## Mus musculus Capn1 Calpain-1 catalytic subunit (entries 1 to 212 of 424)

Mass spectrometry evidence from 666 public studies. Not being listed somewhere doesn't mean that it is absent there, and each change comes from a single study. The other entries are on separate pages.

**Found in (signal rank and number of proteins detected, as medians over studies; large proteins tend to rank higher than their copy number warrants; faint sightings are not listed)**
* reticulocytes  #140 of 2000 (1 study)
* lung neutrophils  #210 of 4000 (2 studies, 140 to 290)
* alveolar macrophages  #220 of 4000 (1 study)
* cortical astrocytes  #280 of 6500 (1 study)
* bone marrow neutrophils  #220 of 3700 (4 studies, 130 to 470)
* muscle  #220 of 3500 (3 studies, 210 to 350)
* blood myeloid cells  #320 of 6000 (1 study)
* peritoneal mast cells  #280 of 4700 (1 study)
* spleen T cells  #240 of 3300 (1 study)
* activated CD4+ T cells  #290 of 4600 (2 studies, 250 to 330)
* natural killer cells  #300 of 4600 (1 study)
* diaphragm  #360 of 6100 (1 study)
* skin fibroblasts  #360 of 5400 (1 study)
* saliva  #260 of 2700 (1 study)
* naive CD4+ T cells  #300 of 3500 (4 studies, 190 to 400)
* proximal colon  #390 of 5900 (1 study)
* CD4+ T cells  #400 of 6100 (9 studies, middle half 310 to 900)
* mast cells  #430 of 6600 (1 study)
* peripheral nerve  #300 of 2900 (1 study)
* lung fibroblasts  #480 of 7100 (1 study)
* T cells  #410 of 5100 (4 studies, 220 to 1200)
* cornea  #190 of 1000 (2 studies, 180 to 190)
* rectus femoris muscle  #310 of 2700 (1 study)
* glomeruli  #600 of 9700 (1 study)
* blood basophils  #370 of 3700 (1 study)
* mini-oocytes  #480 of 6000 (1 study)
* distal colon  #480 of 6000 (1 study)
* B cells  #490 of 6000 (3 studies, 290 to 700)
* naive CD8+ T cells  #440 of 4700 (2 studies, 310 to 560)
* splenic CD4+ T cells  #260 of 1700 (1 study)
* paw skin  #540 of 6900 (2 studies, 540 to 550)
* triceps brachii muscle  #290 of 2000 (1 study)
* preosteoclasts  #490 of 5600 (1 study)
* tear fluid  #250 of 1300 (2 studies, 200 to 290)
* NSC-34 cells  #540 of 6300 (1 study)
* MH22a cells  #540 of 6300 (1 study)
* spleen B cells  #530 of 5900 (2 studies, 470 to 590)
* ML-1 cells  #580 of 7000 (1 study)
* liver sinusoidal endothelial cells  #560 of 6500 (1 study)
* liver endothelial cells  #440 of 4100 (1 study)
* cornea (Mus musculus with Homo sapiens)  #200 of 830 (1 study)
* peritoneal exudate cells  #480 of 4700 (1 study)
* Th2 cells  #600 of 7200 (2 studies, 580 to 610)
* urinary catheter (Mus musculus with Enterococcus faecalis)  #87 of 140 (1 study)
* induced regulatory T cells  #460 of 3800 (1 study)
* forepaw  #440 of 3500 (1 study)
* LLC cells  #580 of 5500 (1 study)
* bronchoalveolar lavage fluid  #340 of 1900 (2 studies, 300 to 390)
* AML cells  #610 of 5600 (1 study)
* jejunum  #550 of 4500 (4 studies, 440 to 1100)
* lymph node T cells  #680 of 7000 (1 study)
* colon epithelium (Mus musculus with Citrobacter rodentium)  #650 of 6300 (1 study)
* skeletal muscle  #490 of 3200 (17 studies, middle half 370 to 620)
* cortical thymic epithelial cells  #470 of 2900 (1 study)
* extensor digitorum longus muscle  #510 of 3400 (2 studies, 430 to 580)
* ileum  #350 of 1600 (3 studies, 350 to 730)
* MutuDC cells  #710 of 6400 (1 study)
* thymus  #780 of 7800 (3 studies, 700 to 1200)
* spinal cord macrophages  #810 of 8400 (1 study)
* synovial fluid  #400 of 2000 (1 study)
* gastrocnemius muscle  #480 of 2700 (7 studies, 350 to 580)
* cecum  #600 of 4200 (1 study)
* Hoxb8-derived neutrophils  #590 of 3900 (1 study)
* glomerular endothelial cells  #600 of 4000 (1 study)
* activated B cells  #840 of 7800 (2 studies, 460 to 1200)
* spleen  #760 of 6300 (12 studies, middle half 360 to 860)
* γδT17 cells  #750 of 6100 (1 study)
* tendon  #580 of 3600 (1 study)
* cytotoxic T cells  #780 of 6600 (5 studies, 750 to 890)
* CD8+ T cells  #780 of 6500 (15 studies, middle half 690 to 1500)
* alveolar type 2 cells  #600 of 3700 (1 study)
* back skin  #600 of 3600 (1 study)
* muscle-tendon junction  #590 of 3400 (1 study)
* E0771 cells  #780 of 6000 (1 study)
* bone marrow myeloid cells  #170 of 300 (1 study)
* lineage-negative bone marrow cells  #650 of 4000 (1 study)
* sciatic nerve  #760 of 5500 (6 studies, 200 to 1200)
* T-cell blasts  #660 of 4100 (1 study)
* podocytes  #790 of 5500 (2 studies, 700 to 880)
* dorsal root ganglion  #960 of 7900 (3 studies, 330 to 1200)
* lung  #790 of 5400 (20 studies, middle half 450 to 970)
* activated splenocytes  #780 of 5000 (1 study)
* hepatocellular carcinoma tumor  #360 of 1100 (1 study)
* kidney abscess (Mus musculus with Staphylococcus aureus)  #510 of 2100 (1 study)
* gastric epithelial cells  #740 of 4400 (1 study)
* Ba/F3 cells  #790 of 4900 (3 studies, 630 to 1200)
* quadriceps muscle  #630 of 3100 (3 studies, 170 to 980)
* flexor digitorum brevis muscle  #460 of 1700 (1 study)
* Th17 cells  #770 of 4600 (2 studies, 610 to 930)
* iKras PDAC cells  #830 of 5100 (1 study)
* pericytes  #820 of 5000 (1 study)
* skin  #600 of 2600 (4 studies, 360 to 770)
* bone marrow inflammatory monocytes  #960 of 6700 (1 study)
* large intestine  #1000 of 7300 (1 study)
* colon  #690 of 3300 (12 studies, middle half 570 to 1000)
* late 2-cell embryo  #870 of 5200 (2 studies, 680 to 1100)
* stomach  #1100 of 7700 (3 studies, 910 to 1100)
* heart left ventricle  #820 of 4600 (4 studies, 680 to 1800)
* intestinal organoids  #810 of 4600 (3 studies, 670 to 1500)
* thoracic aorta  #1100 of 7900 (1 study)
* marginal zone B cells  #850 of 4900 (1 study)
* splenic marginal zone B cells  #850 of 4900 (1 study)
* preMegE bone marrow progenitors  #810 of 4200 (1 study)
* preCFU-E bone marrow progenitors  #830 of 4400 (1 study)
* leukemia stem cells  #980 of 6100 (2 studies, 540 to 1400)
* small intestine  #910 of 5200 (3 studies, 470 to 1000)
* soleus muscle  #830 of 4200 (7 studies, 500 to 1400)
* Paneth cells (Mus musculus with Salmonella enterica)  #880 of 4600 (1 study)
* splenic red pulp macrophages  #1000 of 6400 (1 study)
* bone marrow-derived macrophages  #980 of 5600 (10 studies, middle half 790 to 1000)
* right atrium  #970 of 5500 (2 studies, 960 to 990)
* Hoxb8-derived macrophages  #950 of 5100 (2 studies, 880 to 1000)
* peritoneal macrophages  #1100 of 6800 (1 study)
* N9 microglia  #1100 of 6300 (1 study)
* late 1-cell embryo  #960 of 5200 (2 studies, 720 to 1200)
* reprogrammed hepatocytes  #820 of 3800 (1 study)
* tibialis anterior muscle  #580 of 1900 (4 studies, 530 to 660)
* intestine  #1000 of 6000 (4 studies, 230 to 2200)
* trachea  #480 of 1300 (1 study)
* colon epithelial cells  #930 of 4700 (5 studies, 440 to 970)
* fibroblasts  #1100 of 6400 (2 studies, 610 to 1600)
* lens fiber cells  #650 of 2300 (1 study)
* left atrium  #990 of 5300 (2 studies, 980 to 1000)
* abscess interface (Mus musculus with Staphylococcus aureus)  #640 of 2200 (1 study)
* Paneth cells  #930 of 4600 (1 study)
* liver-recruited macrophages  #960 of 4600 (1 study)
* dendritic cells  #340 of 560 (1 study)
* prostate  #790 of 3100 (2 studies, 720 to 860)
* aorta  #860 of 3600 (5 studies, 740 to 950)
* calvaria  #970 of 4600 (1 study)
* blood progenitor cells  #1300 of 8300 (1 study)
* bone marrow  #760 of 2600 (5 studies, 360 to 820)
* small cell lung cancer cells  #1100 of 5700 (1 study)
* kidney glomerulus  #1400 of 8800 (1 study)
* subcutaneous adipose tissue  #1200 of 6200 (2 studies, 980 to 1400)
* blastocyst  #990 of 4300 (4 studies, 830 to 1400)
* sperm  #1000 of 4600 (2 studies, 960 to 1100)
* cecal submucosal edema  #700 of 2100 (1 study)
* urine  #370 of 580 (1 study)
* bone marrow-derived dendritic cells  #830 of 2900 (2 studies, 720 to 940)
* full-grown oocytes  #880 of 3200 (2 studies, 440 to 1300)
* kidney (Mus musculus with Mouse kidney parvovirus)  #710 of 2100 (1 study)
* forebrain  #1400 of 7600 (1 study)
* KPK cells  #960 of 3700 (1 study)
* back skin dermis  #690 of 1900 (1 study)
* ear dermis  #700 of 2000 (1 study)
* muscle stem cells  #1200 of 5900 (2 studies, 970 to 1500)
* bone marrow monocytes  #1000 of 4100 (1 study)
* monocytic MDSCs  #700 of 1900 (1 study)
* cultured microglia  #1400 of 7000 (1 study)
* colon (Mus musculus with Citrobacter rodentium)  #1100 of 4700 (1 study)
* C2C12 cells  #1300 of 6100 (2 studies, 1200 to 1400)
* gonadal white adipocytes  #1500 of 7600 (1 study)
* MII oocytes  #1200 of 5200 (3 studies, 740 to 1300)
* forearm bone  #1300 of 6400 (1 study)
* intestinal epithelial cells  #1400 of 7300 (1 study)
* pelvis  #1300 of 6100 (1 study)
* macrophages  #1200 of 5500 (2 studies, 1100 to 1400)
* bEnd.3 cells  #1300 of 5300 (2 studies, 1200 to 1300)
* cardiomyocytes  #1100 of 3900 (2 studies, 1000 to 1200)
* dorsal root ganglion macrophages  #760 of 1900 (1 study)
* intestinal crypts  #1100 of 3800 (2 studies, 1000 to 1100)
* calvarial osteoblasts  #1200 of 4800 (1 study)
* bone marrow-derived dendritic cells (Mus musculus with Murine coronavirus)  #900 of 2600 (1 study)
* lymph node fibroblastic reticular cells  #940 of 2800 (1 study)
* AML12 cells  #1100 of 4100 (3 studies, 370 to 1300)
* kidney  #1300 of 5100 (25 studies, middle half 950 to 1700)
* pancreatic cancer cells  #1500 of 7100 (1 study)
* sublingual gland  #1100 of 3900 (1 study)
* small intestine epithelium  #1200 of 4200 (2 studies, 1000 to 1400)
* mammary xenograft tumor (Homo sapiens with Mus musculus)  #1700 of 8100 (1 study)
* gonadal adipose tissue  #1500 of 6400 (1 study)
* submandibular gland  #1100 of 3900 (1 study)
* visceral adipose tissue  #1500 of 6300 (2 studies, 1300 to 1700)
* NIH-3T3 cells  #1300 of 4600 (8 studies, middle half 1200 to 1600)
* brown adipose tissue  #1200 of 4300 (11 studies, middle half 960 to 1700)
* 3T3-L1 adipocytes  #1000 of 3000 (1 study)
* pancreas  #1600 of 7400 (2 studies, 1500 to 1700)
* subcutaneous white adipose tissue  #1500 of 6100 (3 studies, 1000 to 1800)
* morula  #940 of 2400 (4 studies, 760 to 1100)
* midbrain  #1400 of 5100 (1 study)
* small mesenteric artery  #630 of 1100 (1 study)
* right ventricle  #1400 of 4900 (3 studies, 1200 to 1700)
* mammary tumor cells  #1000 of 2800 (2 studies, 900 to 1100)
* adipose tissue  #1600 of 6500 (1 study)
* type II pneumocytes  #790 of 1600 (1 study)
* 4-cell embryo  #810 of 1700 (4 studies, 650 to 1200)
* 8-cell embryo  #860 of 1900 (4 studies, 670 to 1100)
* lung adenocarcinoma cells  #1500 of 5500 (1 study)
* pluripotent stem cells  #1700 of 7000 (1 study)
* intestinal villus  #640 of 1000 (1 study)
* colonic mucus  #780 of 1500 (1 study)
* pancreatic islets  #1500 of 5900 (5 studies, 800 to 2100)
* tenocytes  #1600 of 6200 (1 study)
* mesangial cells  #1200 of 3500 (1 study)
* femur  #1600 of 6200 (1 study)
* blood plasma  #780 of 1400 (3 studies, 620 to 1000)
* lung tumor  #1500 of 5000 (2 studies, 880 to 2100)
* middle cerebral artery  #680 of 1100 (1 study)
* embryonic fibroblasts  #1600 of 5500 (23 studies, middle half 1100 to 1800)
* LM3 cells  #1600 of 5800 (1 study)
* circle of Willis  #1300 of 4000 (1 study)
* CT26 cells  #980 of 2100 (1 study)
* skeletal muscle fibers  #870 of 1700 (2 studies, 720 to 1000)
* C2C12 myotubes  #1300 of 3700 (4 studies, 640 to 2000)
* neuroblastoma tumor  #2000 of 8200 (2 studies)
* activated T cells  #1000 of 2300 (1 study)
* oocytes  #1300 of 3600 (3 studies, 940 to 1900)
* hepatocytes  #1600 of 5400 (4 studies, 1200 to 4500)
* epididymal white adipose tissue  #1500 of 4800 (5 studies, 410 to 1900)
* colon absorptive progenitor cells  #900 of 1600 (1 study)
* left ventricle  #1600 of 4800 (5 studies, 1200 to 1900)